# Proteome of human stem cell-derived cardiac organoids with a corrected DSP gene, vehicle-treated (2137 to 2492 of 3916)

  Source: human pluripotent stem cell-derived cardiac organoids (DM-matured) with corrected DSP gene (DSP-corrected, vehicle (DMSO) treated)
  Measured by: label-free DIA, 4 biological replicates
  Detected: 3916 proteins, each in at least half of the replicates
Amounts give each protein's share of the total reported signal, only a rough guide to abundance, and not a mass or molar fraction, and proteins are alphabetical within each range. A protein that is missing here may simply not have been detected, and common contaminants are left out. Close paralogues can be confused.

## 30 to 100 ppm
symbol,description
ABHD12,Lysophosphatidylserine lipase ABHD12
ABHD16A,Phosphatidylserine lipase ABHD16A
ACACA,Acetyl-CoA carboxylase 1
ACAD10,Acyl-CoA dehydrogenase family member 10
ACOT11,Acyl-coenzyme A thioesterase 11
ACTR1B,Beta-centractin
ADAM10,Disintegrin and metalloproteinase domain-containing protein 10
ALAD,Delta-aminolevulinic acid dehydratase
AMPD2,AMP deaminase 2
ANKFY1,Rabankyrin-5
ANKRD17/ANKHD1,Ankyrin repeat domain-containing protein 17
ANO6,Anoctamin-6
AP1B1,AP-1 complex subunit beta-1
AP1G1,AP-1 complex subunit gamma-1
AP3B2/AP3B1,AP-3 complex subunit beta-2
APOA1,Apolipoprotein A-I
ARF6,ADP-ribosylation factor 6
ARFGAP2,ADP-ribosylation factor GTPase-activating protein 2
ARHGEF7/ARHGEF6,Rho guanine nucleotide exchange factor 7
ARID1A,AT-rich interactive domain-containing protein 1A
ARL1,ADP-ribosylation factor-like protein 1
ARRB1,Beta-arrestin-1
ASCC3,Activating signal cointegrator 1 complex subunit 3
ATP6V1E1,V-type proton ATPase subunit E 1
ATP6V1H,V-type proton ATPase subunit H
BCHE,Cholinesterase
BCLAF1,Bcl-2-associated transcription factor 1
BOLA2,BolA-like protein 2
BRK1,Protein BRICK1
CACNA1H,Voltage-dependent T-type calcium channel subunit alpha-1H
CAPG,Macrophage-capping protein
CASQ2,Calsequestrin-2
CCAR1,Cell division cycle and apoptosis regulator protein 1
CCDC127,Coiled-coil domain-containing protein 127
CD276,CD276 antigen
CDC34/UBE2R2,Ubiquitin-conjugating enzyme E2 R1
CDK11B/CDK11A,Cyclin-dependent kinase 11B
CDK6,Cyclin-dependent kinase 6
CFAP20,Cilia- and flagella-associated protein 20
CHCHD6,MICOS complex subunit MIC25
CHKB,Choline/ethanolamine kinase
CHTOP,Chromatin target of PRMT1 protein
CIAO1,Probable cytosolic iron-sulfur protein assembly protein CIAO1
CIAO2B,Cytosolic iron-sulfur assembly component 2B
CLASP1,CLIP-associating protein 1
CLASP2,CLIP-associating protein 2
CLINT1,Clathrin interactor 1
CMBL,Carboxymethylenebutenolidase homolog
CNPY3,Protein canopy homolog 3
COL4A6,Collagen alpha-6(IV) chain
COMTD1,Catechol O-methyltransferase domain-containing protein 1
COPS5,COP9 signalosome complex subunit 5
COPS7A,COP9 signalosome complex subunit 7a
COQ8B,"Atypical kinase COQ8B, mitochondrial"
CORIN,Atrial natriuretic peptide-converting enzyme
CPNE5/CPNE8,Copine-5
CPSF7,Cleavage and polyadenylation specificity factor subunit 7
CPT1A,"Carnitine O-palmitoyltransferase 1, liver isoform"
CRABP2,Cellular retinoic acid-binding protein 2
CSNK2A2,Casein kinase II subunit alpha'
CSRP2,Cysteine and glycine-rich protein 2
CSTF1,Cleavage stimulation factor subunit 1
CSTF3,Cleavage stimulation factor subunit 3
CTNNBL1,Beta-catenin-like protein 1
CUL1,Cullin-1
DCAKD,Dephospho-CoA kinase domain-containing protein
DCDC2,Doublecortin domain-containing protein 2
DDX21,Nucleolar RNA helicase 2
DDX50,ATP-dependent RNA helicase DDX50
DHCR24,Delta(24)-sterol reductase
DHFR,Dihydrofolate reductase
DHRS4/DHRS4L1,Dehydrogenase/reductase SDR family member 4
DHX36,ATP-dependent DNA/RNA helicase DHX36
DKC1,H/ACA ribonucleoprotein complex subunit DKC1
DLG1,Disks large homolog 1
DNAJB4/DNAJB1,DnaJ homolog subfamily B member 4
DNAJC13,DnaJ homolog subfamily C member 13
DNAJC8,DnaJ homolog subfamily C member 8
DPF3,Zinc finger protein DPF3
DST,Dystonin
ECPAS,Proteasome adapter and scaffold protein ECM29
EDC3,Enhancer of mRNA-decapping protein 3
EEA1,Early endosome antigen 1
EFL1,Elongation factor-like GTPase 1
EIF2B3,Translation initiation factor eIF2B subunit gamma
ELMOD2,ELMO domain-containing protein 2
EMC2,ER membrane protein complex subunit 2
EMC7,Endoplasmic reticulum membrane protein complex subunit 7
EPHX1,Epoxide hydrolase 1
ERBB2,Receptor tyrosine-protein kinase erbB-2
EXOC1,Exocyst complex component 1
EXOC2,Exocyst complex component 2
EXOC5,Exocyst complex component 5
EXOC6B,Exocyst complex component 6B
EXOC7,Exocyst complex component 7
EXOG,"Nuclease EXOG, mitochondrial"
FAF2,FAS-associated factor 2
FAH,Fumarylacetoacetase
FAM120A,Constitutive coactivator of PPAR-gamma-like protein 1
FLT1,Vascular endothelial growth factor receptor 1
FMR1,Fragile X messenger ribonucleoprotein 1
FNTA,Protein farnesyltransferase/geranylgeranyltransferase type-1 subunit alpha
FTO,Alpha-ketoglutarate-dependent dioxygenase FTO
FUCA1,Tissue alpha-L-fucosidase
GAR1,H/ACA ribonucleoprotein complex subunit 1
GCDH,"Glutaryl-CoA dehydrogenase, mitochondrial"
GMPPB,Mannose-1-phosphate guanylyltransferase catalytic subunit beta
GNAQ,Guanine nucleotide-binding protein G(q) subunit alpha
GPX4,Phospholipid hydroperoxide glutathione peroxidase GPX4
GRPEL1,"GrpE protein homolog 1, mitochondrial"
GSTZ1,Maleylacetoacetate isomerase
HAX1,HCLS1-associated protein X-1
HCN4,Potassium/sodium hyperpolarization-activated cyclic nucleotide-gated channel 4
HDAC1,Histone deacetylase 1
HEBP2,Heme-binding protein 2
HIP1,Huntingtin-interacting protein 1
HMBS,Porphobilinogen deaminase
HNRNPLL,Heterogeneous nuclear ribonucleoprotein L-like
HSPA13,Heat shock 70 kDa protein 13
HYI,Putative hydroxypyruvate isomerase
IDI1,Isopentenyl-diphosphate Delta-isomerase 1
IER3IP1,Immediate early response 3-interacting protein 1
IGFBP3,Insulin-like growth factor-binding protein 3
ILKAP,Integrin-linked kinase-associated serine/threonine phosphatase 2C
INTS3,Integrator complex subunit 3
ITGB1BP2,Integrin beta-1-binding protein 2
JMJD6,Bifunctional arginine demethylase and lysyl-hydroxylase JMJD6
JMJD7,Bifunctional peptidase and (3S)-lysyl hydroxylase JMJD7
JPT1,Jupiter microtubule associated homolog 1
KDM1A,Lysine-specific histone demethylase 1A
KDM3B,Lysine-specific demethylase 3B
KIF13A,Kinesin-like protein KIF13A
L2HGDH,"L-2-hydroxyglutarate dehydrogenase, mitochondrial"
LAMTOR3,Ragulator complex protein LAMTOR3
LAMTOR5,Ragulator complex protein LAMTOR5
LANCL2,LanC-like protein 2
LEMD3,Inner nuclear membrane protein Man1
LGMN,Legumain
LHPP,Phospholysine phosphohistidine inorganic pyrophosphate phosphatase
LMF2,Lipase maturation factor 2
LRATD2,Protein LRATD2
LSM2,U6 snRNA-associated Sm-like protein LSm2
LSM4,U6 snRNA-associated Sm-like protein LSm4
LSM6,U6 snRNA-associated Sm-like protein LSm6
LYAR,Cell growth-regulating nucleolar protein
MAP2K4,Dual specificity mitogen-activated protein kinase kinase 4
MAPK4,Mitogen-activated protein kinase 4
MAPK9/MAPK10,Mitogen-activated protein kinase 9
MAPRE2,Microtubule-associated protein RP/EB family member 2
MARK2,Serine/threonine-protein kinase MARK2
MATN2,Matrilin-2
MBNL2/MBNL1,Muscleblind-like protein 2
MCAT,"Malonyl-CoA-acyl carrier protein transacylase, mitochondrial"
MCRIP1,Mapk-regulated corepressor-interacting protein 1
MCU,"Calcium uniporter protein, mitochondrial"
MECR,"Enoyl-[acyl-carrier-protein] reductase, mitochondrial"
MEIS2,Homeobox protein Meis2
MFF,Mitochondrial fission factor
MINK1/MAP4K4/TNIK,Misshapen-like kinase 1
MMP14,Matrix metalloproteinase-14
MRC2,C-type mannose receptor 2
MRPL1,Large ribosomal subunit protein uL1m
MRPL14,Large ribosomal subunit protein uL14m
MRPL18,Large ribosomal subunit protein uL18m
MRPL21,Large ribosomal subunit protein bL21m
MRPL22,Large ribosomal subunit protein uL22m
MRPL4,Large ribosomal subunit protein uL4m
MRPL53,Large ribosomal subunit protein mL53
MRPS17,Small ribosomal subunit protein uS17m
MRPS18A,Large ribosomal subunit protein mL66
MRPS2,Small ribosomal subunit protein uS2m
MRPS24,Small ribosomal subunit protein uS3m
MRPS26,Small ribosomal subunit protein mS26
MSRB3,Methionine-R-sulfoxide reductase B3
MTA2,Metastasis-associated protein MTA2
MTHFD1L,"Monofunctional C1-tetrahydrofolate synthase, mitochondrial"
MTOR,Serine/threonine-protein kinase mTOR
MYCBP,c-Myc-binding protein
MYDGF,Myeloid-derived growth factor
NAA11/NAA10,N-alpha-acetyltransferase 11
NCBP2,Nuclear cap-binding protein subunit 2
NCLN,BOS complex subunit NCLN
NDUFAF2,NADH dehydrogenase [ubiquinone] 1 alpha subcomplex assembly factor 2
NDUFAF3,NADH dehydrogenase [ubiquinone] 1 alpha subcomplex assembly factor 3
NEK9,Serine/threonine-protein kinase Nek9
NIBAN2,Protein Niban 2
NIF3L1,NIF3-like protein 1
NLRX1,NLR family member X1
NOL9,Polynucleotide 5'-hydroxyl-kinase NOL9
NOLC1,Nucleolar and coiled-body phosphoprotein 1
NOP2,28S rRNA (cytosine(4447)-C(5))-methyltransferase
NPAS2,Neuronal PAS domain-containing protein 2
NRBP1,Nuclear receptor-binding protein
NRDC,Nardilysin
NUDCD2,NudC domain-containing protein 2
NUP214,Nuclear pore complex protein Nup214
NUP35,Nucleoporin NUP35
NUP37,Nucleoporin Nup37
NUP43,Nucleoporin Nup43
NUP54,Nucleoporin p54
OPA3,Optic atrophy 3 protein
OXA1L,Mitochondrial inner membrane protein OXA1L
PAIP2,Polyadenylate-binding protein-interacting protein 2
PAK2,Serine/threonine-protein kinase PAK 2
PALM,Paralemmin-1
PBLD,Phenazine biosynthesis-like domain-containing protein
PCBD2,Pterin-4-alpha-carbinolamine dehydratase 2
PCDHB2,Protocadherin beta-2
PCK2,"Phosphoenolpyruvate carboxykinase [GTP], mitochondrial"
PDCD4,Programmed cell death protein 4
PDLIM7,PDZ and LIM domain protein 7
PDXDC1,Pyridoxal-dependent decarboxylase domain-containing protein 1
PEPD,Xaa-Pro dipeptidase
PHF5A,PHD finger-like domain-containing protein 5A
PHYHD1,Phytanoyl-CoA dioxygenase domain-containing protein 1
PIP4K2C,Phosphatidylinositol 5-phosphate 4-kinase type-2 gamma
PITRM1,"Presequence protease, mitochondrial"
PLCXD3,PI-PLC X domain-containing protein 3
PLOD3,Multifunctional procollagen lysine hydroxylase and glycosyltransferase LH3
PNKP,Bifunctional polynucleotide phosphatase/kinase
PNN,Pinin
POGZ,Pogo transposable element with ZNF domain
POLDIP2,Polymerase delta-interacting protein 2
POLR2I,DNA-directed RNA polymerase II subunit RPB9
PPCS,Phosphopantothenate--cysteine ligase
PPFIA1/PPFIA3/PPFIA4/…,Liprin-alpha-1
PPID,Peptidyl-prolyl cis-trans isomerase D
PPIG,Peptidyl-prolyl cis-trans isomerase G
PPM1A,Protein phosphatase 1A
PPM1F,Protein phosphatase 1F
PPM1G,Protein phosphatase 1G
PPP2R5D,Serine/threonine-protein phosphatase 2A 56 kDa regulatory subunit delta isoform
PPP2R5E,Serine/threonine-protein phosphatase 2A 56 kDa regulatory subunit epsilon isoform
PPP6C,Serine/threonine-protein phosphatase 6 catalytic subunit
PPTC7,Protein phosphatase PTC7 homolog
PQBP1,Polyglutamine-binding protein 1
PREB,Guanine nucleotide-exchange factor SEC12
PRKAB2,5'-AMP-activated protein kinase subunit beta-2
PRKCI,Protein kinase C iota type
PRKRA,Interferon-inducible double-stranded RNA-dependent protein kinase activator A
PRPF31,U4/U6 small nuclear ribonucleoprotein Prp31
PRPF40A,Pre-mRNA-processing factor 40 homolog A
PRRC1,Protein PRRC1
PSMD10,26S proteasome non-ATPase regulatory subunit 10
PSME3,Proteasome activator complex subunit 3
PSPH,Phosphoserine phosphatase
PTGFRN,Prostaglandin F2 receptor negative regulator
PTK7,Inactive tyrosine-protein kinase 7
PTPN1,Tyrosine-protein phosphatase non-receptor type 1
PTPN23,Tyrosine-protein phosphatase non-receptor type 23
PYM1,Partner of Y14 and mago
RAB12,Ras-related protein Rab-12
RAB13,Ras-related protein Rab-13
RAB23,Ras-related protein Rab-23
RAB35,Ras-related protein Rab-35
RAB4A/RAB4B,Ras-related protein Rab-4A
RAB5A,Ras-related protein Rab-5A
RAB5B,Ras-related protein Rab-5B
RAB6C/RAB6D,Ras-related protein Rab-6C
RAB9A/RAB9B,Ras-related protein Rab-9A
RABGAP1,Rab GTPase-activating protein 1
RAD50,DNA repair protein RAD50
RANBP3,Ran-binding protein 3
RBM12B,RNA-binding protein 12B
RECQL,ATP-dependent DNA helicase Q1
RHOT2,Mitochondrial Rho GTPase 2
RIC8A/RIC8B,Chaperone Ric-8A
RNF20,E3 ubiquitin-protein ligase BRE1A
ROCK2,Rho-associated protein kinase 2
RPL28,Large ribosomal subunit protein eL28
RRAGB/RRAGA,Ras-related GTP-binding protein B
RRAGD/RRAGC,Ras-related GTP-binding protein D
RRM1,Ribonucleoside-diphosphate reductase large subunit
RTN2,Reticulon-2
RTN4IP1,"NAD(P)H oxidoreductase RTN4IP1, mitochondrial"
RUSF1,RUS family member 1
S100A10,Protein S100-A10
SART1,U4/U6.U5 tri-snRNP-associated protein 1
SBDS,Ribosome maturation protein SBDS
SCAF8,SR-related and CTD-associated factor 8
SCAMP1,Secretory carrier-associated membrane protein 1
SCLY,Selenocysteine lyase
SCOC,Short coiled-coil protein
SCUBE3,"Signal peptide, CUB and EGF-like domain-containing protein 3"
SCYL1,N-terminal kinase-like protein
SCYL2,SCY1-like protein 2
SDHD,"Succinate dehydrogenase [ubiquinone] cytochrome b small subunit, mitochondrial"
SEL1L,Protein sel-1 homolog 1
SELENOW,Selenoprotein W
SERPINC1,Antithrombin-III
SF3A2,Splicing factor 3A subunit 2
SF3B5,Splicing factor 3B subunit 5
SHROOM2/SHROOM3/SHROOM4,Protein Shroom2
SIRT3,"NAD-dependent protein deacetylase sirtuin-3, mitochondrial"
SLC20A2,Sodium-dependent phosphate transporter 2
SLC25A10,Mitochondrial dicarboxylate carrier
SLC25A46,Mitochondrial outer membrane protein SLC25A46
SLC2A4,"Solute carrier family 2, facilitated glucose transporter member 4"
SMAD2,Mothers against decapentaplegic homolog 2
SNRPB2,U2 small nuclear ribonucleoprotein B''
SNX15,Sorting nexin-15
SNX17,Sorting nexin-17
SNX9,Sorting nexin-9
SPARC,SPARC
SPTB,"Spectrin beta chain, erythrocytic"
SRC/YES1/FYN,Proto-oncogene tyrosine-protein kinase Src
SRGAP2C/SRGAP2/SRGAP1/…,SLIT-ROBO Rho GTPase-activating protein 2C
SRSF4,Serine/arginine-rich splicing factor 4
STX16,Syntaxin-16
SUMO1P1/SUMO1,Small ubiquitin-related modifier 5
SUOX,"Sulfite oxidase, mitochondrial"
SYNM,Synemin
SYNPO,Synaptopodin
TBC1D13,TBC1 domain family member 13
TBCE,Tubulin-specific chaperone E
TCEA2/TCEA1,Transcription elongation factor A protein 2
TIGAR,"Fructose-2,6-bisphosphatase TIGAR"
TIMM21,Mitochondrial import inner membrane translocase subunit Tim21
TIMM8B,Mitochondrial import inner membrane translocase subunit Tim8 B
TM9SF4,Transmembrane 9 superfamily member 4
TMEM192,Transmembrane protein 192
TMEM201,Transmembrane protein 201
TMEM33,Transmembrane protein 33
TMEM70,"Transmembrane protein 70, mitochondrial"
TMEM97,Sigma intracellular receptor 2
TMX1,Thioredoxin-related transmembrane protein 1
TMX2,Thioredoxin-related transmembrane protein 2
TOM1L2,TOM1-like protein 2
TOMM34,Mitochondrial import receptor subunit TOM34
TOR1A,Torsin-1A
TRMT10C,tRNA methyltransferase 10 homolog C
TSG101,Tumor susceptibility gene 101 protein
TSNAX,Translin-associated protein X
TTC1,Tetratricopeptide repeat protein 1
TUBG1/TUBG2,Tubulin gamma-1 chain
UBL5,Ubiquitin-like protein 5
UQCC2,Ubiquinol-cytochrome c reductase complex assembly factor 2
USP13,Ubiquitin carboxyl-terminal hydrolase 13
USP47,Ubiquitin carboxyl-terminal hydrolase 47
UTRN,Utrophin
VASP,Vasodilator-stimulated phosphoprotein
VMA22,Vacuolar ATPase assembly protein VMA22
VPS26C,Vacuolar protein sorting-associated protein 26C
WARS2,"Tryptophan--tRNA ligase, mitochondrial"
WBP11,WW domain-binding protein 11
WBP2,WW domain-binding protein 2
WDR44,WD repeat-containing protein 44
WTIP,Wilms tumor protein 1-interacting protein
XPO4,Exportin-4
XPO5,Exportin-5
XRCC4,DNA repair protein XRCC4
YARS2,"Tyrosine--tRNA ligase, mitochondrial"
YIPF5,Protein YIPF5
YKT6,Synaptobrevin homolog YKT6
ZNF638,Zinc finger protein 638
ZPR1,Zinc finger protein ZPR1